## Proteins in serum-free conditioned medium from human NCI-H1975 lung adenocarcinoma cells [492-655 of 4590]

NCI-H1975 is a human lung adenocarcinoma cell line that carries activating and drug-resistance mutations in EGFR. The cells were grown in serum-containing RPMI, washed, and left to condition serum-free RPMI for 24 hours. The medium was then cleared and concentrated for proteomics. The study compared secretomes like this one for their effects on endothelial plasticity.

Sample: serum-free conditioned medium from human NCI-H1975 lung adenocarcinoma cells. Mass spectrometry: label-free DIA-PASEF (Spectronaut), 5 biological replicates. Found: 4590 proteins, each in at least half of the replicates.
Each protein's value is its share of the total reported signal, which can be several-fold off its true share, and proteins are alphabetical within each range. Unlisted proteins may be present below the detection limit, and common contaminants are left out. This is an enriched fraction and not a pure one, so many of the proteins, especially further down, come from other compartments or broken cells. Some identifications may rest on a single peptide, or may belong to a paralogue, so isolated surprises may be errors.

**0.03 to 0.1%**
  ACP5 (Tartrate-resistant acid phosphatase type 5)
  ALYREF (THO complex subunit 4)
  APLP2 (Amyloid beta precursor like protein 2)
  ASAH1 (Acid ceramidase)
  ATP5F1A (ATP synthase F(1) complex subunit alpha, mitochondrial)
  CALB2 (Calretinin)
  CAPZB (F-actin-capping protein subunit beta)
  CAVIN1 (Caveolae-associated protein 1)
  CCT5 (T-complex protein 1 subunit epsilon)
  CD55 (Complement decay-accelerating factor)
  CDC37 (Hsp90 co-chaperone Cdc37)
  CGB1/CGB3/CGB7/… (Choriogonadotropin subunit beta variant 1)
  CLIC4 (Chloride intracellular channel protein 4)
  CLU (Clusterin)
  CORO1B (Coronin-1B)
  CORO1C (Coronin-1C)
  DCTPP1 (dCTP pyrophosphatase 1)
  DHX9 (ATP-dependent RNA helicase A)
  DNAJC8 (DnaJ homolog subfamily C member 8)
  EIF1AX (Eukaryotic translation initiation factor 1A, X-chromosomal)
  EIF3J (Eukaryotic translation initiation factor 3 subunit J)
  EIF4EBP1 (Eukaryotic translation initiation factor 4E-binding protein 1)
  EPHB4 (Ephrin type-B receptor 4)
  FKBP3 (Peptidyl-prolyl cis-trans isomerase FKBP3)
  FUS (RNA-binding protein FUS)
  GALNT12 (Polypeptide N-acetylgalactosaminyltransferase 12)
  GALNT2 (Polypeptide N-acetylgalactosaminyltransferase 2)
  GLRX3 (Glutaredoxin-3)
  GLUD1 (Glutamate dehydrogenase 1, mitochondrial)
  GPNMB (Transmembrane glycoprotein NMB)
  GSR (Glutathione reductase, mitochondrial)
  HSPG2 (Basement membrane-specific heparan sulfate proteoglycan core protein)
  HSPH1 (Heat shock protein 105 kDa)
  IMPDH1 (Inosine-5'-monophosphate dehydrogenase 1)
  IQGAP1 (Ras GTPase-activating-like protein IQGAP1)
  ITGB1 (Integrin beta-1)
  JPT1 (Jupiter microtubule associated homolog 1)
  MAPK1 (Mitogen-activated protein kinase 1)
  MAT2A (S-adenosylmethionine synthase isoform type-2)
  ME1 (NADP-dependent malic enzyme)
  NPM1 (Nucleophosmin)
  NQO1 (NAD(P)H dehydrogenase [quinone] 1)
  PAFAH1B1 (Platelet-activating factor acetylhydrolase IB subunit beta)
  PCDHGB5 (Protocadherin gamma-B5)
  PPP2CA (Serine/threonine-protein phosphatase 2A catalytic subunit alpha isoform)
  PRDX4 (Peroxiredoxin-4)
  PROCR (Endothelial protein C receptor)
  PRPS2 (Ribose-phosphate pyrophosphokinase 2)
  PSMD3 (26S proteasome non-ATPase regulatory subunit 3)
  PTPRD (Receptor-type tyrosine-protein phosphatase delta)
  RAD23A (UV excision repair protein RAD23 homolog A)
  RARS1 (Arginine--tRNA ligase, cytoplasmic)
  RNH1 (Ribonuclease inhibitor)
  RPS10 (Small ribosomal subunit protein eS10)
  RPS2 (Small ribosomal subunit protein uS5)
  RPS21 (Small ribosomal subunit protein eS21)
  RPS4X (Small ribosomal subunit protein eS4, X isoform)
  RPS6 (Small ribosomal subunit protein eS6)
  SERPINB1 (Leukocyte elastase inhibitor)
  SGTA (Small glutamine-rich tetratricopeptide repeat-containing protein alpha)
  SLC7A5 (Large neutral amino acids transporter small subunit 1)
  SQSTM1 (Sequestosome-1)
  TBCA (Tubulin-specific chaperone A)
  TES (Testin)
  TPD52 (Tumor protein D52)
  TUBB6 (Tubulin beta-6 chain)
  UBE2I (SUMO-conjugating enzyme UBC9)
  ULBP2 (UL16-binding protein 2)

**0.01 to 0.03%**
  ACTR3 (Actin-related protein 3)
  ADAM17 (Disintegrin and metalloproteinase domain-containing protein 17)
  ADK (Adenosine kinase)
  AGT (Angiotensinogen)
  AKR1A1 (Aldo-keto reductase family 1 member A1)
  AKR1C1 (Aldo-keto reductase family 1 member C1)
  ANP32B (Acidic leucine-rich nuclear phosphoprotein 32 family member B)
  ARHGEF40 (Rho guanine nucleotide exchange factor 40)
  ARPC5 (Actin-related protein 2/3 complex subunit 5)
  ATRN (Attractin)
  CALR (Calreticulin)
  CAND1 (Cullin-associated NEDD8-dissociated protein 1)
  CAPG (Macrophage-capping protein)
  CAPZA1 (F-actin-capping protein subunit alpha-1)
  CCBE1 (Collagen and calcium-binding EGF domain-containing protein 1)
  CCT3 (T-complex protein 1 subunit gamma)
  CD9 (CD9 antigen)
  CDC27 (Cell division cycle protein 27 homolog)
  CDC42 (Cell division control protein 42 homolog)
  CILP2 (Cartilage intermediate layer protein 2)
  CLTB (Clathrin light chain B)
  CMBL (Carboxymethylenebutenolidase homolog)
  COL1A1 (Collagen alpha-1(I) chain)
  COPB2 (Coatomer subunit beta')
  CRKL (Crk-like protein)
  CSE1L (Exportin-2)
  CTBS (Di-N-acetylchitobiase)
  DDX1 (ATP-dependent RNA helicase DDX1)
  DDX5 (Probable ATP-dependent RNA helicase DDX5)
  DPYSL2 (Dihydropyrimidinase-related protein 2)
  DUT (Deoxyuridine 5'-triphosphate nucleotidohydrolase, mitochondrial)
  DYNC1H1 (Cytoplasmic dynein 1 heavy chain 1)
  EDF1 (Endothelial differentiation-related factor 1)
  EEF1B2 (Elongation factor 1-beta)
  EFHD2 (EF-hand domain-containing protein D2)
  EIF2S3 (Eukaryotic translation initiation factor 2 subunit 3)
  EIF3F (Eukaryotic translation initiation factor 3 subunit F)
  ERP29 (Endoplasmic reticulum resident protein 29)
  EXT2 (Exostosin-2)
  FUBP1 (Far upstream element-binding protein 1)
  GANAB (Neutral alpha-glucosidase AB)
  GLOD4 (Glyoxalase domain-containing protein 4)
  GNAI3 (Guanine nucleotide-binding protein G(i) subunit alpha-3)
  GNG12 (Guanine nucleotide-binding protein G(I)/G(S)/G(O) subunit gamma-12)
  GRHPR (Glyoxylate reductase/hydroxypyruvate reductase)
  HARS1 (Histidine--tRNA ligase, cytoplasmic)
  HMGCS1 (Hydroxymethylglutaryl-CoA synthase, cytoplasmic)
  HNRNPF (Heterogeneous nuclear ribonucleoprotein F)
  HSPA4L (Heat shock 70 kDa protein 4L)
  HSPBP1 (Hsp70-binding protein 1)
  ITGA5 (Integrin alpha-5)
  LAMB2 (Laminin subunit beta-2)
  MAGOHB (Protein mago nashi homolog 2)
  MAPK1IP1L (MAPK-interacting and spindle-stabilizing protein-like)
  MGAT1 (Alpha-1,3-mannosyl-glycoprotein 2-beta-N-acetylglucosaminyltransferase)
  MTPN (Myotrophin)
  MYOF (Myoferlin)
  NASP (Nuclear autoantigenic sperm protein)
  NAXE (NAD(P)H-hydrate epimerase)
  NIBAN2 (Protein Niban 2)
  NKTR (NK-tumor recognition protein)
  NTN1 (Netrin-1)
  NUDT5 (ADP-sugar pyrophosphatase)
  OAF (Out at first protein homolog)
  PDGFB (Platelet-derived growth factor subunit B)
  PFDN1 (Prefoldin subunit 1)
  PGM2 (Phosphopentomutase)
  PLBD2 (Putative phospholipase B-like 2)
  PLOD2 (Procollagen-lysine,2-oxoglutarate 5-dioxygenase 2)
  PLP2 (Proteolipid protein 2)
  PRDX5 (Peroxiredoxin-5, mitochondrial)
  PSMB8 (Proteasome subunit beta type-8)
  PSMB9 (Proteasome subunit beta type-9)
  PSMD13 (26S proteasome non-ATPase regulatory subunit 13)
  PSMD9 (26S proteasome non-ATPase regulatory subunit 9)
  PTPRS (Receptor-type tyrosine-protein phosphatase S)
  RBM8A (RNA-binding protein 8A)
  RPL11 (Large ribosomal subunit protein uL5)
  RPL23A (Large ribosomal subunit protein uL23)
  RPL4 (Large ribosomal subunit protein uL4)
  RPS25 (Small ribosomal subunit protein eS25)
  RPS3A (Small ribosomal subunit protein eS1)
  RPS5 (Small ribosomal subunit protein uS7)
  SBDS (Ribosome maturation protein SBDS)
  SF3B3 (Splicing factor 3B subunit 3)
  SFPQ (Splicing factor, proline- and glutamine-rich)
  SNRPD2 (Small nuclear ribonucleoprotein Sm D2)
  SPOCK1 (Testican-1)
  SRSF2 (Serine/arginine-rich splicing factor 2)
  STIP1 (Stress-induced-phosphoprotein 1)
  TSN (Translin)
  UAP1 (UDP-N-acetylhexosamine pyrophosphorylase)
  UBE2M (NEDD8-conjugating enzyme Ubc12)
  UBE2N (Ubiquitin-conjugating enzyme E2 N)
  UGP2 (UTP--glucose-1-phosphate uridylyltransferase)
  XRCC5 (X-ray repair cross-complementing protein 5)